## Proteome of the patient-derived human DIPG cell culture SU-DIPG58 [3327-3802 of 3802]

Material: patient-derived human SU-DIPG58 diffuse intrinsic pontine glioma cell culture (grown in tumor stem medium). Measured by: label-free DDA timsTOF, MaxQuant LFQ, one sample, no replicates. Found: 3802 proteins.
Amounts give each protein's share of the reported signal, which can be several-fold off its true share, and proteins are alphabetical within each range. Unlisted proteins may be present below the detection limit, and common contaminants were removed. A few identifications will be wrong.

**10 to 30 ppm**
• AACS [Q86V21]
• AAR2 [Q9Y312]
• ABHD6 [Q9BV23]
• ACAD8 [Q9UKU7]
• ACOX3 [O15254]
• ACSL1 [P33121]
• ACSM3 [Q53FZ2]
• ACTR10 [Q9NZ32]
• ADAM15 [Q13444]
• AFAP1L2 [Q8N4X5]
• AGAP1 [Q9UPQ3]
• AGPAT4 [Q9NRZ5]
• AKAP13 [Q12802]
• AKR1C3 [P42330]
• AKT3 [Q9Y243]
• ALG3 [Q92685]
• ALKBH5 [Q6P6C2]
• AMDHD2 [Q9Y303]
• ANAPC4 [Q9UJX5]
• ANGEL2 [Q5VTE6]
• ANKFY1 [Q9P2R3]
• ANKMY2 [Q8IV38]
• ANKRD44 [Q8N8A2]
• ANLN [Q9NQW6]
• AP1S1 [P61966]
• ARFGEF2 [Q9Y6D5]
• ARFIP2 [P53365]
• ARHGEF10 [O15013]
• ARID1B [Q8NFD5]
• ARL2BP [Q9Y2Y0]
• ARNT [P27540]
• ARPP19 [P56211]
• ARSL [P51690]
• ASMTL [O95671]
• ASPSCR1 [Q9BZE9]
• ATF2 [P15336]
• ATF7IP [Q6VMQ6]
• ATG7 [O95352]
• ATP2C1 [P98194]
• ATP6V0D2 [Q8N8Y2]
• AVL9 [Q8NBF6]
• BAP1 [Q92560]
• BCL9 [O00512]
• BIN1 [O00499]
• BIRC6 [Q9NR09]
• BOD1L1 [Q8NFC6]
• BRIX1 [Q8TDN6]
• BRMS1L [Q5PSV4]
• BTAF1 [O14981]
• BUD23 [O43709]
• C9orf78 [Q9NZ63]
• CANT1 [Q8WVQ1]
• CASP6 [P55212]
• CASP8 [Q14790]
• CCDC12 [Q8WUD4]
• CCDC22 [O60826]
• CCDC43 [Q96MW1]
• CCDC50 [Q8IVM0]
• CCDC6 [Q16204]
• CDC42BPB [Q9Y5S2]
• CEACAM1 [P13688]
• CHCHD6 [Q9BRQ6]
• CHMP4A [Q9BY43]
• CHN1 [P15882]
• CLEC11A [Q9Y240]
• CLIC6 [Q96NY7]
• COG4 [Q9H9E3]
• COMMD9 [Q9P000]
• CPSF4 [O95639]
• CREB1 [P16220]
• CRNKL1 [Q9BZJ0]
• CWC27 [Q6UX04]
• DAGLB [Q8NCG7]
• DCP1B [Q8IZD4]
• DDI2 [Q5TDH0]
• DDX56 [Q9NY93]
• DENND4C [Q5VZ89]
• DFFB [O76075]
• DHX32 [Q7L7V1]
• DNAAF5 [Q86Y56]
• DNAJC17 [Q9NVM6]
• DNAJC9 [Q8WXX5]
• DNTTIP1 [Q9H147]
• DPYSL4 [O14531]
• DRG2 [P55039]
• DST [Q03001]
• DSTYK [Q6XUX3]
• DUSP23 [Q9BVJ7]
• DUSP3 [P51452]
• EED [O75530]
• EHMT2 [Q96KQ7]
• EIF1/EIF1B [P41567]
• ELMO1 [Q92556]
• EML1 [O00423]
• ENO3 [P13929]
• EPB41 [P11171]
• EPB41L3 [Q9Y2J2]
• EPHX2 [P34913]
• EPM2AIP1 [Q7L775]
• ESRRA/ESRRB [P11474]
• EXOC3 [O60645]
• EXOSC7 [Q15024]
• FAM114A2 [Q9NRY5]
• FAM120B [Q96EK7]
• FAM177A1 [Q8N128]
• FAM91A1 [Q658Y4]
• FCSK [Q8N0W3]
• FHOD1 [Q9Y613]
• FMR1 [Q06787]
• FN3K [Q9H479]
• FOCAD [Q5VW36]
• GABARAPL2 [P60520]
• GCLC [P48506]
• GFER [P55789]
• GFM2 [Q969S9]
• GLYR1 [Q49A26]
• GMEB1 [Q9Y692]
• GOLGA3 [Q08378]
• GOSR2 [O14653]
• GPR180 [Q86V85]
• GRAMD1A [Q96CP6]
• GTF2B [Q00403]
• GTF2E2 [P29084]
• HABP4 [Q5JVS0]
• HACL1 [Q9UJ83]
• HDAC6 [Q9UBN7]
• HEBP2 [Q9Y5Z4]
• HEXIM1 [O94992]
• HIGD2A [Q9BW72]
• HINT3 [Q9NQE9]
• HLCS [P50747]
• HOOK3 [Q86VS8]
• HSCB [Q8IWL3]
• HSPA12A [O43301]
• HTT [P42858]
• HYCC1 [Q9BYI3]
• IGF1R [P08069]
• IGFBP7 [Q16270]
• IKBKG [Q9Y6K9]
• INPP1 [P49441]
• INPP5F [Q9Y2H2]
• INTS2 [Q9H0H0]
• INTS6 [Q9UL03]
• INTS7 [Q9NVH2]
• IQGAP2 [Q13576]
• IQSEC1 [Q6DN90]
• ISCU [Q9H1K1]
• ITGB8 [P26012]
• KANK2 [Q63ZY3]
• KCNAB2 [Q13303]
• KDM3A [Q9Y4C1]
• KIAA0319L [Q8IZA0]
• KIFC1 [Q9BW19]
• KIRREL1 [Q96J84]
• KLC4 [Q9NSK0]
• LAMA1 [P25391]
• LAS1L [Q9Y4W2]
• LRRC41 [Q15345]
• LRSAM1 [Q6UWE0]
• LSG1 [Q9H089]
• LYN [P07948]
• MAGED4 [Q96JG8]
• MANEA [Q5SRI9]
• MAP3K20 [Q9NYL2]
• MAPK14 [Q16539]
• MAPRE2 [Q15555]
• MCAM [P43121]
• MED14 [O60244]
• MED24 [O75448]
• METTL13 [Q8N6R0]
• MFN2 [O95140]
• MLH1 [P40692]
• MLYCD [O95822]
• MPDZ [O75970]
• MPZL1 [O95297]
• MRGBP [Q9NV56]
• MRPS24 [Q96EL2]
• MSRB2 [Q9Y3D2]
• MTFMT [Q96DP5]
• MTSS2 [Q765P7]
• MYCBP2 [O75592]
• MYH14 [Q7Z406]
• MYO1E/MYO1F [Q12965]
• MYO9B [Q13459]
• MYORG [Q6NSJ0]
• NBN [O60934]
• NCEH1 [Q6PIU2]
• NCKIPSD [Q9NZQ3]
• NEDD1 [Q8NHV4]
• NEFH [P12036]
• NHERF1 [O14745]
• NINJ1 [Q92982]
• NKIRAS2 [Q9NYR9]
• NMD3 [Q96D46]
• NOC3L [Q8WTT2]
• NOL3 [O60936]
• NOM1 [Q5C9Z4]
• NOTCH2 [Q04721]
• NT5C3A [Q9H0P0]
• NUBP2 [Q9Y5Y2]
• NUDT16 [Q96DE0]
• NUDT19 [A8MXV4]
• OCRL [Q01968]
• OGDHL [Q9ULD0]
• OPLAH [O14841]
• ORC2 [Q13416]
• ORC4 [O43929]
• ORC5 [O43913]
• OS9 [Q13438]
• OSBPL10 [Q9BXB5]
• OSBPL1A [Q9BXW6]
• OSBPL5 [Q9H0X9]
• OXSM [Q9NWU1]
• PACS1 [Q6VY07]
• PAK4 [O96013]
• PALD1 [Q9ULE6]
• PANX1 [Q96RD7]
• PARD3 [Q8TEW0]
• PARP9 [Q8IXQ6]
• PARVA [Q9NVD7]
• PATL1 [Q86TB9]
• PBX1 [P40424]
• PCF11 [O94913]
• PDE6D [O43924]
• PELO [Q9BRX2]
• PHACTR4 [Q8IZ21]
• PHC2 [Q8IXK0]
• PHF21A [Q96BD5]
• PHKB [Q93100]
• PHLDB1 [Q86UU1]
• PI4KA [P42356]
• PIGU [Q9H490]
• PIK3CA [P42336]
• PIK3R4 [Q99570]
• PITHD1 [Q9GZP4]
• PKN1 [Q16512]
• PLCB3 [Q01970]
• PLXNA1 [Q9UIW2]
• PLXNB2 [O15031]
• POLE2 [P56282]
• POLR1B [Q9H9Y6]
• POLR1F [Q3B726]
• POLR2C [P19387]
• POMK [Q9H5K3]
• POU2F1/POU2F3/POU2F2 [P14859]
• PPFIA1 [Q13136]
• PPIL2 [Q13356]
• PPIP5K2 [O43314]
• PPP1R21 [Q6ZMI0]
• PPP2R5A [Q15172]
• PPP2R5E [Q16537]
• PPP4C [P60510]
• PPP4R3A [Q6IN85]
• PPP6R3 [Q5H9R7]
• PREPL [Q4J6C6]
• PREX1 [Q8TCU6]
• PRIM2 [P49643]
• PSMD10 [O75832]
• PSME4 [Q14997]
• PTP4A2 [Q12974]
• PTPN12 [Q05209]
• PTPN9 [P43378]
• PTPRD [P23468]
• PURA [Q00577]
• PUS3 [Q9BZE2]
• QPCTL [Q9NXS2]
• QTRT1 [Q9BXR0]
• RAB18 [Q9NP72]
• RAB23 [Q9ULC3]
• RAB43 [Q86YS6]
• RABAC1 [Q9UI14]
• RAPH1 [Q70E73]
• RARS2 [Q5T160]
• RBBP6 [Q7Z6E9]
• RBM22 [Q9NW64]
• RBPJ [Q06330]
• RECK [O95980]
• REPS1 [Q96D71]
• REXO2 [Q9Y3B8]
• RFC3 [P40938]
• RFTN2 [Q52LD8]
• RFX3 [P48380]
• RNF213 [Q63HN8]
• ROCK2 [O75116]
• ROR2 [Q01974]
• RPAP1 [Q9BWH6]
• RPF2 [Q9H7B2]
• RPP40 [O75818]
• RUFY1 [Q96T51]
• SAP30BP [Q9UHR5]
• SARDH [Q9UL12]
• SATB2 [Q9UPW6]
• SCPEP1 [Q9HB40]
• SCRN2 [Q96FV2]
• SDAD1 [Q9NVU7]
• SEMA3A [Q14563]
• SERPINE1 [P05121]
• SETDB1 [Q15047]
• SH3BP4 [Q9P0V3]
• SIL1 [Q9H173]
• SIX4 [Q9UIU6]
• SLAIN2 [Q9P270]
• SLC25A44 [Q96H78]
• SLC35E1 [Q96K37]
• SLC44A2 [Q8IWA5]
• SLC7A5 [Q01650]
• SLFN11/SLFN13 [Q7Z7L1]
• SMARCD1 [Q96GM5]
• SMG8 [Q8ND04]
• SMNDC1 [O75940]
• SNX4 [O95219]
• SORBS3 [O60504]
• SORT1 [Q99523]
• SOWAHC [Q53LP3]
• SPAG7 [O75391]
• SPC24 [Q8NBT2]
• SPG21 [Q9NZD8]
• SPG7 [Q9UQ90]
• SRC [P12931]
• STAT2 [P52630]
• STRN3 [Q13033]
• SUGCT [Q9HAC7]
• SUGP1 [Q8IWZ8]
• SULT1A4/SULT1A3 [P0DMN0]
• SUPT6H [Q7KZ85]
• SURF1 [Q15526]
• SUSD5 [O60279]
• SWAP70 [Q9UH65]
• SYNM [O15061]
• TAF4 [O00268]
• TANC1 [Q9C0D5]
• TAP1 [Q03518]
• TAP2 [Q03519]
• TARS3 [A2RTX5]
• TASOR [Q9UK61]
• TBC1D13 [Q9NVG8]
• TBC1D9B [Q66K14]
• TCAF1 [Q9Y4C2]
• TCF20 [Q9UGU0]
• TES [Q9UGI8]
• TFIP11 [Q9UBB9]
• TGFB1I1 [O43294]
• TIMM10 [P62072]
• TJP1 [Q07157]
• TMEM120A [Q9BXJ8]
• TMEM219 [Q86XT9]
• TNPO2 [O14787]
• TP53BP2 [Q13625]
• TRAPPC6B [Q86SZ2]
• TRIM33 [Q9UPN9]
• TRIM9 [Q9C026]
• TRIO [O75962]
• TRMT11 [Q7Z4G4]
• TRUB1 [Q8WWH5]
• TSC22D4 [Q9Y3Q8]
• TTC13 [Q8NBP0]
• TTC38 [Q5R3I4]
• TTYH3 [Q9C0H2]
• TXLNA [P40222]
• TYMS [P04818]
• UBAC2 [Q8NBM4]
• UBE3A [Q05086]
• UBE4B [O95155]
• UBL4A [P11441]
• UBR7 [Q8N806]
• URGCP [Q8TCY9]
• URI1 [O94763]
• USP11 [P51784]
• USP16 [Q9Y5T5]
• USP22 [Q9UPT9]
• USP48 [Q86UV5]
• UTP25 [Q68CQ4]
• VCAN [P13611]
• VCPIP1 [Q96JH7]
• VIPAS39 [Q9H9C1]
• VPS11 [Q9H270]
• VPS16 [Q9H269]
• VPS26C [O14972]
• VPS28 [Q9UK41]
• VPS36 [Q86VN1]
• VPS51 [Q9UID3]
• VPS52 [Q8N1B4]
• VPS53 [Q5VIR6]
• WASHC5 [Q12768]
• WDR11 [Q9BZH6]
• WDR3 [Q9UNX4]
• WDR48 [Q8TAF3]
• WDR59 [Q6PJI9]
• WDR70 [Q9NW82]
• WDR91 [A4D1P6]
• WRAP53 [Q9BUR4]
• WRN [Q14191]
• XRN1 [Q8IZH2]
• YAP1 [P46937]
• YIPF2 [Q9BWQ6]
• ZC3H13 [Q5T200]
• ZC3H18 [Q86VM9]
• ZC3H7B [Q9UGR2]
• ZMYM3 [Q14202]
• ZNF358 [Q9NW07]
• ZNF384 [Q8TF68]
• ZNF629 [Q9UEG4]
• ZNF830 [Q96NB3]
• ZZEF1 [O43149]

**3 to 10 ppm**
• AAK1 [Q2M2I8]
• ACAD11 [Q709F0]
• ACOX1 [Q15067]
• ANAPC1 [Q9H1A4]
• ARHGEF12 [Q9NZN5]
• B3GLCT [Q6Y288]
• BAIAP2 [Q9UQB8]
• BAZ1B [Q9UIG0]
• BRD7 [Q9NPI1]
• CAMLG [P49069]
• CAMSAP2 [Q08AD1]
• CBS [P35520]
• DALRD3 [Q5D0E6]
• DCLK2 [Q8N568]
• DHX8 [Q14562]
• DICER1 [Q9UPY3]
• ECHDC1 [Q9NTX5]
• EHD3 [Q9NZN3]
• EPS15L1 [Q9UBC2]
• ERC1 [Q8IUD2]
• FN3KRP [Q9HA64]
• GSK3B [P49841]
• HLTF [Q14527]
• INPP4A [Q96PE3]
• IQGAP3 [Q86VI3]
• IVNS1ABP [Q9Y6Y0]
• KCMF1 [Q9P0J7]
• KHNYN [O15037]
• KIF14 [Q15058]
• KIF4A [O95239]
• MAPRE3 [Q9UPY8]
• MGAT1 [P26572]
• MGLL [Q99685]
• MGRN1 [O60291]
• MPRIP [Q6WCQ1]
• MYO18A [Q92614]
• NAPG [Q99747]
• NCDN [Q9UBB6]
• NGEF [Q8N5V2]
• OBSL1 [O75147]
• OSBPL3 [Q9H4L5]
• PAK1 [Q13153]
• PI4KB [Q9UBF8]
• POLA1 [P09884]
• POLRMT [O00411]
• PTBP2 [Q9UKA9]
• PTBP3 [O95758]
• RABEP1 [Q15276]
• RBM12B [Q8IXT5]
• RELCH [Q9P260]
• RETSAT [Q6NUM9]
• SACS [Q9NZJ4]
• SENP8 [Q96LD8]
• SH3GLB2 [Q9NR46]
• SMG1 [Q96Q15]
• SPATA20 [Q8TB22]
• SPTBN2 [O15020]
• TAF6L [Q9Y6J9]
• TBC1D24 [Q9ULP9]
• TLN2 [Q9Y4G6]
• TMEM30A [Q9NV96]
• TNFRSF10B [O14763]
• TOP2A [P11388]
• TOP2B [Q02880]
• TRIM2 [Q9C040]
• TRIM56 [Q9BRZ2]
• TTC28 [Q96AY4]
• VPS33A [Q96AX1]
• VPS50 [Q96JG6]
• WARS2 [Q9UGM6]
• ZNF574 [Q6ZN55]

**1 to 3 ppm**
• CLIP1 [P30622]